**Xanthopterin**

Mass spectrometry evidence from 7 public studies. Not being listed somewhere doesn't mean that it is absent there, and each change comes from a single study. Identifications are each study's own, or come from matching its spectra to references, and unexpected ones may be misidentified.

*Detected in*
- feces (Homo sapiens) [3 studies]
- head (Drosophila melanogaster) [1 study]
- urine (Homo sapiens) [1 study]
- blood plasma (Homo sapiens) [1 study]
- cultured cells (Porphyromonas gingivalis) [1 study]

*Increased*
- septic shock with gram-negative bloodstream infection vs ICU controls [blood plasma of adult intensive care unit patients]: 1.9-fold (n=21)
- age 2 months vs birth [feces of infants and young children]: 2.6-fold (n=40)

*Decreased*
- glial Ak1 knockdown vs control [heads of adult Drosophila melanogaster]: 1.6-fold (n=3)